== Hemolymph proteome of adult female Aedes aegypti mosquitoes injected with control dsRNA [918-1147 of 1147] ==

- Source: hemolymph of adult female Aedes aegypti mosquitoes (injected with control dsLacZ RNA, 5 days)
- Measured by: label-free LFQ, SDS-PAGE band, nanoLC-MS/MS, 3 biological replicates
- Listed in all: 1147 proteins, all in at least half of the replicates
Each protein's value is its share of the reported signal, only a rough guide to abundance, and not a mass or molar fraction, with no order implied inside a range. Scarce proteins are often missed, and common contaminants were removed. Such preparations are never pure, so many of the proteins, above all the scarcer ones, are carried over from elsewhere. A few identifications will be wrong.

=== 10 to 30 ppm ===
{"Symbol": "AAEL000342", "Description": "peroxidasin"}
{"Symbol": "AAEL000388", "Description": "isoleucyl tRNA synthetase"}
{"Symbol": "AAEL000444", "Description": "udp-glucose glycoprotein:glucosyltransferase"}
{"Symbol": "AAEL000445", "Description": "unspecified product"}
{"Symbol": "AAEL000823", "Description": "60S ribosomal protein L35A, putative"}
{"Symbol": "AAEL000854", "Description": "fumarylacetoacetate hydrolase"}
{"Symbol": "AAEL001044", "Description": "tyrosyl-tRNA synthetase"}
{"Symbol": "AAEL001062", "Description": "unspecified product"}
{"Symbol": "AAEL001112", "Description": "unspecified product"}
{"Symbol": "AAEL001128", "Description": "AMP dependent coa ligase"}
{"Symbol": "AAEL001411", "Description": "myosin heavy chain, nonmuscle or smooth muscle"}
{"Symbol": "AAEL001516", "Description": "vesicle associated protein, putative"}
{"Symbol": "AAEL002174", "Description": "dolichyl-diphosphooligosaccharide protein glycosyltransferase"}
{"Symbol": "AAEL002207", "Description": "unspecified product"}
{"Symbol": "AAEL002269", "Description": "purine nucleoside phosphorylase"}
{"Symbol": "AAEL002296", "Description": "trifunctional enzyme beta subunit (tp-beta)"}
{"Symbol": "AAEL002304", "Description": "porphobilinogen synthase"}
{"Symbol": "AAEL002411", "Description": "unspecified product"}
{"Symbol": "AAEL003100", "Description": "unspecified product"}
{"Symbol": "AAEL003106", "Description": "Clathrin coat associated protein ap-50"}
{"Symbol": "AAEL003130", "Description": "bcr-associated protein, bap"}
{"Symbol": "AAEL003161", "Description": "Adenylosuccinate synthetase"}
{"Symbol": "AAEL003253", "Description": "Clip-Domain Serine Protease family B."}
{"Symbol": "AAEL003365", "Description": "fumarylacetoacetate hydrolase"}
{"Symbol": "AAEL003481", "Description": "Glycosyltransferase 25 family member"}
{"Symbol": "AAEL003670", "Description": "myelinprotein expression factor"}
{"Symbol": "AAEL003871", "Description": "26S proteasome alpha 7 subunit"}
{"Symbol": "AAEL004188", "Description": "unspecified product"}
{"Symbol": "AAEL004221", "Description": "glycogen synthase"}
{"Symbol": "AAEL004234", "Description": "unspecified product"}
{"Symbol": "AAEL004278", "Description": "unspecified product"}
{"Symbol": "AAEL004294", "Description": "dihydrolipoamide acetyltransferase component of pyruvate dehydrogenase"}
{"Symbol": "AAEL004308", "Description": "Proteasome subunit alpha type"}
{"Symbol": "AAEL004317", "Description": "unspecified product"}
{"Symbol": "AAEL004327", "Description": "valyl-tRNA synthetase"}
{"Symbol": "AAEL004582", "Description": "beta-galactosidase"}
{"Symbol": "AAEL004739", "Description": "acyl-coa dehydrogenase"}
{"Symbol": "AAEL004755", "Description": "3-2-trans-enoyl-CoA isomerase, putative"}
{"Symbol": "AAEL005269", "Description": "ubiquinol-cytochrome c reductase complex core protein"}
{"Symbol": "AAEL005417", "Description": "annexin x"}
{"Symbol": "AAEL005605", "Description": "adenylsulphate kinase"}
{"Symbol": "AAEL005655", "Description": "sorting nexin"}
{"Symbol": "AAEL005830", "Description": "26S proteasome alpha 4 subunit"}
{"Symbol": "AAEL005845", "Description": "beta chain spectrin"}
{"Symbol": "AAEL006174", "Description": "proteasome subunit beta type"}
{"Symbol": "AAEL006315", "Description": "26S proteasome regulatory subunit rpn1"}
{"Symbol": "AAEL006415", "Description": "leucyl-tRNA synthetase"}
{"Symbol": "AAEL006425", "Description": "trypsin"}
{"Symbol": "AAEL006582", "Description": "calcium-transporting ATPase sarcoplasmic/endoplasmic reticulum type"}
{"Symbol": "AAEL006634", "Description": "acetyl-coa acetyltransferase, mitochondrial (acetoacetyl-coa thiolase)"}
{"Symbol": "AAEL006751", "Description": "unspecified product"}
{"Symbol": "AAEL006823", "Description": "AMP dependent ligase"}
{"Symbol": "AAEL006905", "Description": "unspecified product"}
{"Symbol": "AAEL007109", "Description": "unspecified product"}
{"Symbol": "AAEL007208", "Description": "unspecified product"}
{"Symbol": "AAEL007390", "Description": "UDP-glucose 4-epimerase"}
{"Symbol": "AAEL007484", "Description": "protein transport protein sec23"}
{"Symbol": "AAEL007725", "Description": "reticulocalbin"}
{"Symbol": "AAEL007893", "Description": "short chain type dehydrogenase"}
{"Symbol": "AAEL008062", "Description": "thrombospondin"}
{"Symbol": "AAEL008069", "Description": "notch"}
{"Symbol": "AAEL008073", "Description": "unspecified product"}
{"Symbol": "AAEL008131", "Description": "cytidylate kinase"}
{"Symbol": "AAEL008257", "Description": "heterogeneous nuclear ribonucleoprotein 27c"}
{"Symbol": "AAEL008303", "Description": "calponin/transgelin"}
{"Symbol": "AAEL008378", "Description": "preproacrosin, putative"}
{"Symbol": "AAEL008651", "Description": "unspecified product"}
{"Symbol": "AAEL008848", "Description": "ATP synthase gamma subunit"}
{"Symbol": "AAEL008898", "Description": "sulfotransferase (sult)"}
{"Symbol": "AAEL009038", "Description": "prolylcarboxypeptidase, putative"}
{"Symbol": "AAEL009154", "Description": "glutathione synthetase"}
{"Symbol": "AAEL009313", "Description": "elongation factor -1 beta,delta"}
{"Symbol": "AAEL009345", "Description": "prohibitin"}
{"Symbol": "AAEL009377", "Description": ""}
{"Symbol": "AAEL009406", "Description": "n(4)-(beta-n-acetylglucosaminyl)-l-asparaginase"}
{"Symbol": "AAEL009497", "Description": "phosphomannomutase"}
{"Symbol": "AAEL009764", "Description": "xaa-pro aminopeptidase"}
{"Symbol": "AAEL010146", "Description": "3-hydroxyacyl-coa dehyrogenase"}
{"Symbol": "AAEL010276", "Description": "aminomethyltransferase"}
{"Symbol": "AAEL010467", "Description": "heterogeneous nuclear ribonucleoprotein"}
{"Symbol": "AAEL010780", "Description": "carboxypeptidase"}
{"Symbol": "AAEL010782", "Description": "carboxypeptidase"}
{"Symbol": "AAEL010823", "Description": "ATP synthase delta chain"}
{"Symbol": "AAEL011105", "Description": "adducin"}
{"Symbol": "AAEL011180", "Description": "unspecified product"}
{"Symbol": "AAEL011271", "Description": "programmed cell death 6-interacting protein"}
{"Symbol": "AAEL011803", "Description": "prohibitin, putative"}
{"Symbol": "AAEL011871", "Description": "cytochrome C1"}
{"Symbol": "AAEL011978", "Description": "mannosidase alpha class 2a"}
{"Symbol": "AAEL012014", "Description": "L-lactate dehydrogenase"}
{"Symbol": "AAEL012026", "Description": "translation initiation factor 5C"}
{"Symbol": "AAEL012243", "Description": "unspecified product"}
{"Symbol": "AAEL012686", "Description": "40S ribosomal protein S23"}
{"Symbol": "AAEL012764", "Description": "unspecified product"}
{"Symbol": "AAEL012918", "Description": "puromycin-sensitive aminopeptidase"}
{"Symbol": "AAEL012949", "Description": "Transferrin"}
{"Symbol": "AAEL012964", "Description": "unspecified product"}
{"Symbol": "AAEL013275", "Description": "importin beta-1"}
{"Symbol": "AAEL013284", "Description": "late trypsin 1, serine-type enodpeptidase"}
{"Symbol": "AAEL013434", "Description": "spaetzle-like cytokine"}
{"Symbol": "AAEL013625", "Description": "40S ribosomal protein S5"}
{"Symbol": "AAEL013661", "Description": "actin binding protein, putative"}
{"Symbol": "AAEL013828", "Description": "translation initiation factor eif-2b"}
{"Symbol": "AAEL013952", "Description": "prohibitin"}
{"Symbol": "AAEL013989", "Description": "protein translocation complex beta subunit, putative"}
{"Symbol": "AAEL014064", "Description": "glutaredoxin, putative"}
{"Symbol": "AAEL014457", "Description": "neuronal cell adhesion molecule"}
{"Symbol": "AAEL014821", "Description": "unspecified product"}
{"Symbol": "AAEL014842", "Description": "multiple inositol polyphosphate phosphatase"}
{"Symbol": "AAEL014915", "Description": "26S proteasome subunit"}
{"Symbol": "AAEL015314", "Description": "cAMP-dependent protein kinase type ii regulatory subunit"}
{"Symbol": "AAEL015326", "Description": "lipase 1 precursor"}
{"Symbol": "AAEL017029", "Description": "unspecified product"}
{"Symbol": "AAEL017481", "Description": "unspecified product"}
{"Symbol": "AAEL017513", "Description": "unspecified product"}
{"Symbol": "AAEL018211", "Description": "unspecified product"}
{"Symbol": "AAEL019450", "Description": "unspecified product"}
{"Symbol": "AAEL019485", "Description": "unspecified product"}
{"Symbol": "AAEL019523", "Description": "unspecified product"}
{"Symbol": "AAEL019590", "Description": "unspecified product"}
{"Symbol": "AAEL019755", "Description": "unspecified product"}
{"Symbol": "AAEL019799", "Description": "Muscle lim protein"}
{"Symbol": "AAEL019824", "Description": "unspecified product"}
{"Symbol": "AAEL019902", "Description": "unspecified product"}
{"Symbol": "AAEL020559", "Description": "JAKSTAT pathway signalling transcription factor"}
{"Symbol": "AAEL021083", "Description": "40S ribosomal protein S25"}
{"Symbol": "AAEL021140", "Description": "unspecified product"}
{"Symbol": "AAEL021904", "Description": "unspecified product"}
{"Symbol": "AAEL022213", "Description": "26S proteasome non-ATPase regulatory subunit"}
{"Symbol": "AAEL023603", "Description": "unspecified product"}
{"Symbol": "AAEL024536", "Description": "Ribosomal protein L19"}
{"Symbol": "AAEL025078", "Description": "unspecified product"}
{"Symbol": "AAEL025134", "Description": "unspecified product"}
{"Symbol": "AAEL026410", "Description": "unspecified product"}
{"Symbol": "AAEL026446", "Description": "unspecified product"}
{"Symbol": "AAEL027249", "Description": "unspecified product"}
{"Symbol": "AAEL028107", "Description": "unspecified product"}
{"Symbol": "eIF3-S5", "Description": "Eukaryotic translation initiation factor 3 subunit F"}

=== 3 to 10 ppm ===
{"Symbol": "AAEL000111", "Protein name": "nitrilase, putative"}
{"Symbol": "AAEL000930", "Protein name": "unspecified product"}
{"Symbol": "AAEL000987", "Protein name": "60S ribosomal protein L8"}
{"Symbol": "AAEL001233", "Protein name": "Clip-Domain Serine Protease family E. Protease homologue."}
{"Symbol": "AAEL002130", "Protein name": "ecdysone inducible protein L2, putative"}
{"Symbol": "AAEL002559", "Protein name": "unspecified product"}
{"Symbol": "AAEL002764", "Protein name": "dihydrolipoamide succinyltransferase component of 2-oxoglutarate dehydrogenase"}
{"Symbol": "AAEL002906", "Protein name": "26S proteasome regulatory subunit rpn2"}
{"Symbol": "AAEL003206", "Protein name": "glutaredoxin, grx"}
{"Symbol": "AAEL003419", "Protein name": "unspecified product"}
{"Symbol": "AAEL003653", "Protein name": "Serine Protease Inhibitor (serpin) homologue - unlikely to be inhibitory."}
{"Symbol": "AAEL003952", "Protein name": "calpain 4, 6, 7, invertebrate"}
{"Symbol": "AAEL004148", "Protein name": "heat shock protein 70 (hsp70)-interacting protein"}
{"Symbol": "AAEL004228", "Protein name": "oligosaccharyl transferase"}
{"Symbol": "AAEL004472", "Protein name": "unspecified product"}
{"Symbol": "AAEL004546", "Protein name": "coatomer beta subunit"}
{"Symbol": "AAEL005052", "Protein name": "Tubulin beta chain"}
{"Symbol": "AAEL005426", "Protein name": "annexin x"}
{"Symbol": "AAEL005793", "Protein name": "AMP dependent ligase"}
{"Symbol": "AAEL006014", "Protein name": "heme peroxidase"}
{"Symbol": "AAEL006095", "Protein name": "Gelsolin precursor"}
{"Symbol": "AAEL006201", "Protein name": "unspecified product"}
{"Symbol": "AAEL006253", "Protein name": "unspecified product"}
{"Symbol": "AAEL006322", "Protein name": "unspecified product"}
{"Symbol": "AAEL006338", "Protein name": "sulfotransferase (sult)"}
{"Symbol": "AAEL006739", "Protein name": "adult cuticle protein, putative"}
{"Symbol": "AAEL006830", "Protein name": "yellow protein precursor"}
{"Symbol": "AAEL007042", "Protein name": "far upstream (fuse) binding protein"}
{"Symbol": "AAEL007043", "Protein name": "unspecified product"}
{"Symbol": "AAEL007718", "Protein name": "Eukaryotic translation initiation factor 3 subunit B (eIF3b)(Eukaryotic translation initiation factor 3 subunit 9)"}
{"Symbol": "AAEL007945", "Protein name": "Eukaryotic translation initiation factor 3 subunit H"}
{"Symbol": "AAEL007990", "Protein name": "unspecified product"}
{"Symbol": "AAEL008596", "Protein name": "spaetzle-like cytokine"}
{"Symbol": "AAEL009169", "Protein name": "synaptotagmin, putative"}
{"Symbol": "AAEL009808", "Protein name": "ATP synthase subunit d"}
{"Symbol": "AAEL009842", "Protein name": "Galectin"}
{"Symbol": "AAEL009895", "Protein name": "neprilysin"}
{"Symbol": "AAEL010059", "Protein name": "bacterial-type ABC transport ATP-binding subunit or RNAse l inhibitor"}
{"Symbol": "AAEL010396", "Protein name": "secreted ferritin G subunit precursor, putative"}
{"Symbol": "AAEL010634", "Protein name": "unspecified product"}
{"Symbol": "AAEL010697", "Protein name": "3-ketoacyl-coa thiolase, mitochondrial (beta- ketothiolase) (acetyl-coa acyltransferase) (mitochondrial 3-oxoacyl- coa thiolase)"}
{"Symbol": "AAEL010769", "Protein name": "Serine Protease Inhibitor (serpin) likely cleavage at S/A."}
{"Symbol": "AAEL010783", "Protein name": "sodium/potassium-dependent ATPase beta-2 subunit"}
{"Symbol": "AAEL010826", "Protein name": "Histone-lysine n-methyltransferase"}
{"Symbol": "AAEL010966", "Protein name": "ubiquitin carboxyl-terminal hydrolase isozyme L5"}
{"Symbol": "AAEL011006", "Protein name": "guanylate kinase"}
{"Symbol": "AAEL011070", "Protein name": "C-Type Lectin (CTL) - galactose binding."}
{"Symbol": "AAEL012412", "Protein name": "slit protein"}
{"Symbol": "AAEL012472", "Protein name": "kinesin light chain 1 and"}
{"Symbol": "AAEL012694", "Protein name": "juvenile hormone-inducible protein, putative"}
{"Symbol": "AAEL012782", "Protein name": "unspecified product"}
{"Symbol": "AAEL012943", "Protein name": "26S protease regulatory subunit"}
{"Symbol": "AAEL013098", "Protein name": "coatomer"}
{"Symbol": "AAEL013305", "Protein name": "bifunctional dihydrofolate reductase-thymidylate synthase"}
{"Symbol": "AAEL013320", "Protein name": "translocon-associated protein, delta subunit"}
{"Symbol": "AAEL013466", "Protein name": "ankyrin 2,3/unc44"}
{"Symbol": "AAEL013600", "Protein name": "integrin alpha-ps"}
{"Symbol": "AAEL013612", "Protein name": "unspecified product"}
{"Symbol": "AAEL013613", "Protein name": "pyruvate dehydrogenase"}
{"Symbol": "AAEL014137", "Protein name": "Clip-Domain Serine Protease family B."}
{"Symbol": "AAEL014709", "Protein name": "methionine-tRNA synthetase"}
{"Symbol": "AAEL014816", "Protein name": "unspecified product"}
{"Symbol": "AAEL017133", "Protein name": "unspecified product"}
{"Symbol": "AAEL017263", "Protein name": "unspecified product"}
{"Symbol": "AAEL017395", "Protein name": "unspecified product"}
{"Symbol": "AAEL017508", "Protein name": "unspecified product"}
{"Symbol": "AAEL018121", "Protein name": "unspecified product"}
{"Symbol": "AAEL018159", "Protein name": "unspecified product"}
{"Symbol": "AAEL018323", "Protein name": "unspecified product"}
{"Symbol": "AAEL019656", "Protein name": "unspecified product"}
{"Symbol": "AAEL019677", "Protein name": "unspecified product"}
{"Symbol": "AAEL020195", "Protein name": "unspecified product"}
{"Symbol": "AAEL020452", "Protein name": "unspecified product"}
{"Symbol": "AAEL020747", "Protein name": "unspecified product"}
{"Symbol": "AAEL021386", "Protein name": "unspecified product"}
{"Symbol": "AAEL022497", "Protein name": "unspecified product"}
{"Symbol": "AAEL022822", "Protein name": "unspecified product"}
{"Symbol": "AAEL023069", "Protein name": "26S protease regulatory subunit"}
{"Symbol": "AAEL023637", "Protein name": "unspecified product"}
{"Symbol": "AAEL024913", "Protein name": "unspecified product"}
{"Symbol": "AAEL026632", "Protein name": "unspecified product"}
{"Symbol": "AAEL027790", "Protein name": "unspecified product"}
{"Symbol": "AAEL028048", "Protein name": "unspecified product"}
{"Symbol": "eIF3-S10", "Protein name": "Eukaryotic translation initiation factor 3 subunit A"}
{"Symbol": "eIF3-S8", "Protein name": "Eukaryotic translation initiation factor 3 subunit C"}

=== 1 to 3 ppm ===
{"Gene": "AAEL003316", "Description": "unspecified product"}
{"Gene": "AAEL010393", "Description": "ferritin subunit, putative"}
{"Gene": "AAEL011332", "Description": "dopamine beta hydroxylase"}
{"Gene": "AAEL012062", "Description": "Na+/K+ ATPase alpha subunit"}
{"Gene": "AAEL012777", "Description": "serine protease snake, putative"}
{"Gene": "AAEL017098", "Description": "unspecified product"}
{"Gene": "AAEL027829", "Description": "unspecified product"}